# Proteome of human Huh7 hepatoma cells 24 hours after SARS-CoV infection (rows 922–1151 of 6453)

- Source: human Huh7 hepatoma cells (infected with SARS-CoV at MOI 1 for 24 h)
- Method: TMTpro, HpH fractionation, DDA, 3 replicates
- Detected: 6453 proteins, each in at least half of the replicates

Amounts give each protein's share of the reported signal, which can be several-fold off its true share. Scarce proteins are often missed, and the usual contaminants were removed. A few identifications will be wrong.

| Gene | Accession | Description | Abundance (ppm) |
| --- | --- | --- | --- |
| GTF3C1 | Q12789 | General transcription factor 3C polypeptide 1 | 260 |
| ME2 | P23368 | NAD-dependent malic enzyme, mitochondrial | 260 |
| OPA1 | O60313 | Dynamin-like GTPase OPA1, mitochondrial | 260 |
| PYGL | P06737 | Glycogen phosphorylase, liver form | 260 |
| SIN3A | Q96ST3 | Paired amphipathic helix protein Sin3a | 260 |
| CLIC4 | Q9Y696 | Chloride intracellular channel protein 4 | 260 |
| TBCA | O75347 | Tubulin-specific chaperone A | 260 |
| SART1 | O43290 | U4/U6.U5 tri-snRNP-associated protein 1 | 260 |
| NUP107 | P57740 | Nuclear pore complex protein Nup107 | 260 |
| SQSTM1 | Q13501 | Sequestosome-1 | 260 |
| PDHB | P11177 | Pyruvate dehydrogenase E1 component subunit beta, mitochondrial | 260 |
| GEMIN5 | Q8TEQ6 | Gem-associated protein 5 | 260 |
| SON | P18583 | Protein SON | 260 |
| MDC1 | Q14676 | Mediator of DNA damage checkpoint protein 1 | 250 |
| HIBCH | Q6NVY1 | 3-hydroxyisobutyryl-CoA hydrolase, mitochondrial | 250 |
| PRPS1 | P60891 | Ribose-phosphate pyrophosphokinase 1 | 250 |
| UBE2N | P61088 | Ubiquitin-conjugating enzyme E2 N | 250 |
| OGT | O15294 | UDP-N-acetylglucosamine--peptide N-acetylglucosaminyltransferase 110 kDa subunit | 250 |
| PTPN1 | P18031 | Tyrosine-protein phosphatase non-receptor type 1 | 250 |
| FDFT1 | P37268 | Squalene synthase | 250 |
| TRMT10C | Q7L0Y3 | tRNA methyltransferase 10 homolog C | 250 |
| ACOT1 | Q86TX2 | Acyl-coenzyme A thioesterase 1 | 250 |
| PRPF31 | Q8WWY3 | U4/U6 small nuclear ribonucleoprotein Prp31 | 250 |
| EIF4A2 | Q14240 | Eukaryotic initiation factor 4A-II | 250 |
| RPL37A | P61513 | Large ribosomal subunit protein eL43 | 250 |
| MOGS | Q13724 | Mannosyl-oligosaccharide glucosidase | 250 |
| AP2A1 | O95782 | AP-2 complex subunit alpha-1 | 250 |
| POLR1A | O95602 | DNA-directed RNA polymerase I subunit RPA1 | 250 |
| SAFB | Q15424 | Scaffold attachment factor B1 | 250 |
| TM9SF4 | Q92544 | Transmembrane 9 superfamily member 4 | 250 |
| PSMB2 | P49721 | Proteasome subunit beta type-2 | 250 |
| ALDH9A1 | P49189 | 4-trimethylaminobutyraldehyde dehydrogenase | 250 |
| SLC39A14 | Q15043 | Metal cation symporter ZIP14 | 250 |
| MSH6 | P52701 | DNA mismatch repair protein Msh6 | 250 |
| EXOSC10 | Q01780 | Exosome complex component 10 | 250 |
| LSS | P48449 | Lanosterol synthase | 250 |
| PTPRF | P10586 | Receptor-type tyrosine-protein phosphatase F | 250 |
| SMARCC1 | Q92922 | SWI/SNF complex subunit SMARCC1 | 250 |
| TM9SF3 | Q9HD45 | Transmembrane 9 superfamily member 3 | 250 |
| DDX46 | Q7L014 | Probable ATP-dependent RNA helicase DDX46 | 250 |
| ACADM | P11310 | Medium-chain specific acyl-CoA dehydrogenase, mitochondrial | 250 |
| PRXL2A | Q9BRX8 | Peroxiredoxin-like 2A | 250 |
| PNN | Q9H307 | Pinin | 250 |
| MMUT | P22033 | Methylmalonyl-CoA mutase, mitochondrial | 250 |
| OGDH | Q02218 | 2-oxoglutarate dehydrogenase complex component E1 | 250 |
| CTPS1 | P17812 | CTP synthase 1 | 250 |
| DHCR7 | Q9UBM7 | 7-dehydrocholesterol reductase | 250 |
| MSH2 | P43246 | DNA mismatch repair protein Msh2 | 250 |
| EML4 | Q9HC35 | Echinoderm microtubule-associated protein-like 4 | 250 |
| USP10 | Q14694 | Ubiquitin carboxyl-terminal hydrolase 10 | 250 |
| SRP54 | P61011 | Signal recognition particle subunit SRP54 | 250 |
| MRTO4 | Q9UKD2 | mRNA turnover protein 4 homolog | 250 |
| LAMC1 | P11047 | Laminin subunit gamma-1 | 250 |
| UTP14A | Q9BVJ6 | U3 small nucleolar RNA-associated protein 14 homolog A | 250 |
| P4HA2 | O15460 | Prolyl 4-hydroxylase subunit alpha-2 | 240 |
| ARF1 | P84077 | ADP-ribosylation factor 1 | 240 |
| STAT1 | P42224 | Signal transducer and activator of transcription 1-alpha/beta | 240 |
| SQLE | Q14534 | Squalene monooxygenase | 240 |
| RPS14 | P62263 | Small ribosomal subunit protein uS11 | 240 |
| PQBP1 | O60828 | Polyglutamine-binding protein 1 | 240 |
| TMX1 | Q9H3N1 | Thioredoxin-related transmembrane protein 1 | 240 |
| NACA | E9PAV3 | Nascent polypeptide-associated complex subunit alpha, muscle-specific form | 240 |
| NOP58 | Q9Y2X3 | Nucleolar protein 58 | 240 |
| THOC1 | Q96FV9 | THO complex subunit 1 | 240 |
| GOLM1 | Q8NBJ4 | Golgi membrane protein 1 | 240 |
| PES1 | O00541 | Pescadillo homolog | 240 |
| GATAD2A | Q86YP4 | Transcriptional repressor p66-alpha | 240 |
| ENTPD5 | O75356 | Nucleoside diphosphate phosphatase ENTPD5 | 240 |
| PLOD1 | Q02809 | Procollagen-lysine,2-oxoglutarate 5-dioxygenase 1 | 240 |
| PCBP1 | Q15365 | Poly(rC)-binding protein 1 | 240 |
| UBE2I | P63279 | SUMO-conjugating enzyme UBC9 | 240 |
| TARDBP | Q13148 | TAR DNA-binding protein 43 | 240 |
| TPX2 | Q9ULW0 | Targeting protein for Xklp2 | 240 |
| ALDOC | P09972 | Fructose-bisphosphate aldolase C | 240 |
| UBA6 | A0AVT1 | Ubiquitin-like modifier-activating enzyme 6 | 240 |
| NME2 | P22392 | Nucleoside diphosphate kinase B | 240 |
| NOC2L | Q9Y3T9 | Nucleolar complex protein 2 homolog | 240 |
| DDX6 | P26196 | Probable ATP-dependent RNA helicase DDX6 | 240 |
| PRPF4 | O43172 | U4/U6 small nuclear ribonucleoprotein Prp4 | 240 |
| RAB3GAP2 | Q9H2M9 | Rab3 GTPase-activating protein non-catalytic subunit | 240 |
| ABCF2 | Q9UG63 | ATP-binding cassette sub-family F member 2 | 240 |
| DKC1 | O60832 | H/ACA ribonucleoprotein complex subunit DKC1 | 240 |
| C3 | P01024 | Complement C3 | 240 |
| ELP1 | O95163 | Elongator complex protein 1 | 240 |
| ATP5IF1 | Q9UII2 | ATPase inhibitor, mitochondrial | 240 |
| TP53BP1 | Q12888 | TP53-binding protein 1 | 240 |
| FABP5 | Q01469 | Fatty acid-binding protein 5 | 240 |
| CRNKL1 | Q9BZJ0 | Crooked neck-like protein 1 | 240 |
| DNAJA3 | Q96EY1 | DnaJ homolog subfamily A member 3, mitochondrial | 240 |
| RPL36 | Q9Y3U8 | Large ribosomal subunit protein eL36 | 240 |
| AHCTF1 | Q8WYP5 | Protein ELYS | 240 |
| LRRC47 | Q8N1G4 | Leucine-rich repeat-containing protein 47 | 230 |
| AKR1A1 | P14550 | Aldo-keto reductase family 1 member A1 | 230 |
| SLC16A1 | P53985 | Monocarboxylate transporter 1 | 230 |
| VAPB | O95292 | Vesicle-associated membrane protein-associated protein B/C | 230 |
| PPP1R12A | O14974 | Protein phosphatase 1 regulatory subunit 12A | 230 |
| MRPL1 | Q9BYD6 | Large ribosomal subunit protein uL1m | 230 |
| RAB8B | Q92930 | Ras-related protein Rab-8B | 230 |
| EIF5 | P55010 | Eukaryotic translation initiation factor 5 | 230 |
| TXNRD1 | Q16881 | Thioredoxin reductase 1, cytoplasmic | 230 |
| EIF3H | O15372 | Eukaryotic translation initiation factor 3 subunit H | 230 |
| TECR | Q9NZ01 | Very-long-chain enoyl-CoA reductase | 230 |
| ENAH | Q8N8S7 | Protein enabled homolog | 230 |
| PFKL | P17858 | ATP-dependent 6-phosphofructokinase, liver type | 230 |
| SNRPB2 | P08579 | U2 small nuclear ribonucleoprotein B'' | 230 |
| NUFIP2 | Q7Z417 | FMR1-interacting protein NUFIP2 | 230 |
| SEC24C | P53992 | Protein transport protein Sec24C | 230 |
| PSPH | P78330 | Phosphoserine phosphatase | 230 |
| CDK1 | P06493 | Cyclin-dependent kinase 1 | 230 |
| GLO1 | Q04760 | Lactoylglutathione lyase | 230 |
| CLIP1 | P30622 | CAP-Gly domain-containing linker protein 1 | 230 |
| RPL34 | P49207 | Large ribosomal subunit protein eL34 | 230 |
| POLDIP3 | Q9BY77 | Polymerase delta-interacting protein 3 | 230 |
| CUL1 | Q13616 | Cullin-1 | 230 |
| MRPS5 | P82675 | Small ribosomal subunit protein uS5m | 230 |
| NAP1L1 | P55209 | Nucleosome assembly protein 1-like 1 | 230 |
| IPO9 | Q96P70 | Importin-9 | 230 |
| ZC3H15 | Q8WU90 | Zinc finger CCCH domain-containing protein 15 | 230 |
| LYAR | Q9NX58 | Cell growth-regulating nucleolar protein | 230 |
| CHERP | Q8IWX8 | Calcium homeostasis endoplasmic reticulum protein | 230 |
| DPP4 | P27487 | Dipeptidyl peptidase 4 | 230 |
| RRP1B | Q14684 | Ribosomal RNA processing protein 1 homolog B | 230 |
| PAFAH1B1 | P43034 | Platelet-activating factor acetylhydrolase IB subunit beta | 230 |
| MTOR | P42345 | Serine/threonine-protein kinase mTOR | 230 |
| COPS2 | P61201 | COP9 signalosome complex subunit 2 | 230 |
| NUP153 | P49790 | Nuclear pore complex protein Nup153 | 230 |
| ALDH1B1 | P30837 | Aldehyde dehydrogenase X, mitochondrial | 230 |
| FLII | Q13045 | Protein flightless-1 homolog | 230 |
| SRP72 | O76094 | Signal recognition particle subunit SRP72 | 230 |
| PLIN3 | O60664 | Perilipin-3 | 230 |
| VPS35 | Q96QK1 | Vacuolar protein sorting-associated protein 35 | 230 |
| SYMPK | Q92797 | Symplekin | 230 |
| SEC22B | O75396 | Vesicle-trafficking protein SEC22b | 230 |
| GRHPR | Q9UBQ7 | Glyoxylate reductase/hydroxypyruvate reductase | 230 |
| VWA8 | A3KMH1 | von Willebrand factor A domain-containing protein 8 | 230 |
| EPHA2 | P29317 | Ephrin type-A receptor 2 | 230 |
| VAT1 | Q99536 | Synaptic vesicle membrane protein VAT-1 homolog | 230 |
| NPTN | Q9Y639 | Neuroplastin | 230 |
| DIDO1 | Q9BTC0 | Death-inducer obliterator 1 | 230 |
| EIF4E | P06730 | Eukaryotic translation initiation factor 4E | 230 |
| SNW1 | Q13573 | SNW domain-containing protein 1 | 230 |
| TCAF1 | Q9Y4C2 | TRPM8 channel-associated factor 1 | 230 |
| TWF1 | Q12792 | Twinfilin-1 | 230 |
| EIF5B | O60841 | Eukaryotic translation initiation factor 5B | 230 |
| RPS24 | P62847 | Small ribosomal subunit protein eS24 | 220 |
| ATP6V1B2 | P21281 | V-type proton ATPase subunit B, brain isoform | 220 |
| CASK | O14936 | Peripheral plasma membrane protein CASK | 220 |
| RPL10 | P27635 | Large ribosomal subunit protein uL16 | 220 |
| RBM12 | Q9NTZ6 | RNA-binding protein 12 | 220 |
| MRPS22 | P82650 | Small ribosomal subunit protein mS22 | 220 |
| NSUN2 | Q08J23 | RNA cytosine C(5)-methyltransferase NSUN2 | 220 |
| EIF1AX | P47813 | Eukaryotic translation initiation factor 1A, X-chromosomal | 220 |
| AGL | P35573 | Glycogen debranching enzyme | 220 |
| RRP15 | Q9Y3B9 | RRP15-like protein | 220 |
| CPSF6 | Q16630 | Cleavage and polyadenylation specificity factor subunit 6 | 220 |
| EDC4 | Q6P2E9 | Enhancer of mRNA-decapping protein 4 | 220 |
| SLC12A2 | P55011 | Solute carrier family 12 member 2 | 220 |
| IK | Q13123 | Protein Red | 220 |
| NLN | Q9BYT8 | Neurolysin, mitochondrial | 220 |
| U2AF1 | P0DN76 | Splicing factor U2AF 35 kDa subunit-like protein | 220 |
| USP24 | Q9UPU5 | Ubiquitin carboxyl-terminal hydrolase 24 | 220 |
| TPD52L2 | O43399 | Tumor protein D54 | 220 |
| ROCK1 | Q13464 | Rho-associated protein kinase 1 | 220 |
| MYO1C | O00159 | Unconventional myosin-Ic | 220 |
| ROCK2 | O75116 | Rho-associated protein kinase 2 | 220 |
| HM13 | Q8TCT9 | Signal peptide peptidase | 220 |
| SEC16A | O15027 | Protein transport protein Sec16A | 220 |
| PYCR2 | Q96C36 | Pyrroline-5-carboxylate reductase 2 | 220 |
| CIAPIN1 | Q6FI81 | Anamorsin | 220 |
| CDV3 | Q9UKY7 | Protein CDV3 homolog | 220 |
| SRSF5 | Q13243 | Serine/arginine-rich splicing factor 5 | 220 |
| YTHDC1 | Q96MU7 | YTH domain-containing protein 1 | 220 |
| POLDIP2 | Q9Y2S7 | Polymerase delta-interacting protein 2 | 220 |
| AARS2 | Q5JTZ9 | Alanine--tRNA ligase, mitochondrial | 220 |
| GAK | O14976 | Cyclin-G-associated kinase | 220 |
| XPO7 | Q9UIA9 | Exportin-7 | 220 |
| EIF3J | O75822 | Eukaryotic translation initiation factor 3 subunit J | 220 |
| DDX39B | Q13838 | Spliceosome RNA helicase DDX39B | 220 |
| PPP6R3 | Q5H9R7 | Serine/threonine-protein phosphatase 6 regulatory subunit 3 | 220 |
| BAIAP2L1 | Q9UHR4 | BAR/IMD domain-containing adapter protein 2-like 1 | 220 |
| CD2AP | Q9Y5K6 | CD2-associated protein | 220 |
| DHRS7 | Q9Y394 | Dehydrogenase/reductase SDR family member 7 | 220 |
| MACROH2A1 | O75367 | Core histone macro-H2A.1 | 220 |
| DPM1 | O60762 | Dolichol-phosphate mannosyltransferase subunit 1 | 220 |
| IVD | P26440 | Isovaleryl-CoA dehydrogenase, mitochondrial | 220 |
| COX5A | P20674 | Cytochrome c oxidase subunit 5A, mitochondrial | 220 |
| CTBP1 | Q13363 | C-terminal-binding protein 1 | 220 |
| NCBP1 | Q09161 | Nuclear cap-binding protein subunit 1 | 220 |
| PFAS | O15067 | Phosphoribosylformylglycinamidine synthase | 220 |
| AP3B1 | O00203 | AP-3 complex subunit beta-1 | 220 |
| MIX23 | Q4VC31 | Protein MIX23 | 220 |
| MTDH | Q86UE4 | Protein LYRIC | 220 |
| TRIM25 | Q14258 | E3 ubiquitin/ISG15 ligase TRIM25 | 220 |
| NCAPD2 | Q15021 | Condensin complex subunit 1 | 220 |
| GNPDA1 | P46926 | Glucosamine-6-phosphate deaminase 1 | 220 |
| CPOX | P36551 | Oxygen-dependent coproporphyrinogen-III oxidase, mitochondrial | 220 |
| SEC23IP | Q9Y6Y8 | SEC23-interacting protein | 220 |
| TXNDC12 | O95881 | Thioredoxin domain-containing protein 12 | 220 |
| KIF4A | O95239 | Chromosome-associated kinesin KIF4A | 220 |
| CLGN | O14967 | Calmegin | 220 |
| NDUFA9 | Q16795 | NADH dehydrogenase [ubiquinone] 1 alpha subcomplex subunit 9, mitochondrial | 220 |
| EIF5A | P63241 | Eukaryotic translation initiation factor 5A-1 | 220 |
| YBX1 | P67809 | Y-box-binding protein 1 | 210 |
| GLB1 | P16278 | Beta-galactosidase | 210 |
| TNKS1BP1 | Q9C0C2 | 182 kDa tankyrase-1-binding protein | 210 |
| WDR36 | Q8NI36 | WD repeat-containing protein 36 | 210 |
| RNF40 | O75150 | E3 ubiquitin-protein ligase BRE1B | 210 |
| NUP50 | Q9UKX7 | Nuclear pore complex protein Nup50 | 210 |
| G3BP2 | Q9UN86 | Ras GTPase-activating protein-binding protein 2 | 210 |
| DYNC1I2 | Q13409 | Cytoplasmic dynein 1 intermediate chain 2 | 210 |
| ACSF2 | Q96CM8 | Medium-chain acyl-CoA ligase ACSF2, mitochondrial | 210 |
| PSMB4 | P28070 | Proteasome subunit beta type-4 | 210 |
| PMPCB | O75439 | Mitochondrial-processing peptidase subunit beta | 210 |
| CAD | P27708 | Multifunctional protein CAD | 210 |
| ACTL6A | O96019 | Actin-like protein 6A | 210 |
| SNRPA | P09012 | U1 small nuclear ribonucleoprotein A | 210 |
| CTNNBL1 | Q8WYA6 | Beta-catenin-like protein 1 | 210 |
| PON2 | Q15165 | Serum paraoxonase/arylesterase 2 | 210 |
| CNN2 | Q99439 | Calponin-2 | 210 |
| CDC42 | P60953 | Cell division control protein 42 homolog | 210 |
| FKBP11 | Q9NYL4 | Peptidyl-prolyl cis-trans isomerase FKBP11 | 210 |
| CLPTM1 | O96005 | Putative lipid scramblase CLPTM1 | 210 |
| DNM1L | O00429 | Dynamin-1-like protein | 210 |
| ZYX | Q15942 | Zyxin | 210 |
| IPO7 | O95373 | Importin-7 | 210 |
| POLR2B | P30876 | DNA-directed RNA polymerase II subunit RPB2 | 210 |
| MAGED2 | Q9UNF1 | Melanoma-associated antigen D2 | 210 |
| NUP54 | Q7Z3B4 | Nucleoporin p54 | 210 |
| EGFR | P00533 | Epidermal growth factor receptor | 210 |
| BAG2 | O95816 | BAG family molecular chaperone regulator 2 | 210 |